## POS5 (NADH kinase POS5, mitochondrial), Saccharomyces cerevisiae

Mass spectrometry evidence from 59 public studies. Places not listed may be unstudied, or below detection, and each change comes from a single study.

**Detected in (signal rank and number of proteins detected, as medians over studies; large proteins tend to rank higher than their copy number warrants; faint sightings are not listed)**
cultured cells	rank 1600 of 3600 (51 studies, middle half 1300 to 2000)

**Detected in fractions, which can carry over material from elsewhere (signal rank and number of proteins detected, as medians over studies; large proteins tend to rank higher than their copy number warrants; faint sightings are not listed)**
cultured cells, mitochondria	rank 290 of 2000 (6 studies, 250 to 800)
cultured cells, 3,000 g pellet	rank 1100 of 3900 (1 study)
cultured cells, 1,000 g pellet	rank 1200 of 3900 (1 study)

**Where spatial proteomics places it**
mitochondrion	yeast cells

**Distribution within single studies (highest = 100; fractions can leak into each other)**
fractions of cultured cells: 3,000 g pellet 100, 1,000 g pellet 78, 6,000 g pellet 27

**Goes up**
ethanol vs glucose as carbon source, wild type, in Saccharomyces cerevisiae cells: 3.7-fold (n=4)
FAS2 promoter and 5' UTR swap vs wild type, in baker's yeast cells: 26-fold (n=4)

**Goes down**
nitrogen limitation (C/N 30) vs carbon limitation, in Saccharomyces cerevisiae chemostat cultures at dilution rate 0.2 per hour: 1.4-fold (n=2)
nitrogen limitation (C/N 50) vs carbon limitation, in Saccharomyces cerevisiae chemostat cultures at dilution rate 0.2 per hour: 1.4-fold (n=2)
ups1Δ vs wild type, in Saccharomyces cerevisiae cells grown in synthetic complete glucose medium: 1.9-fold (n=4)
nocodazole mitotic arrest (90 min) vs early S-phase (30 min) after release from G1, in W303 Saccharomyces cerevisiae cells synchronized in G1 with alpha factor and released: 1.4-fold (n=3)

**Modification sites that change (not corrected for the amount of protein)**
S18 phosphorylation (Q06892): nitrogen starvation vs exponential growth, wild type, in Saccharomyces cerevisiae wild-type cells grown in synthetic dextrose complete medium: 4.9-fold lower (n=6)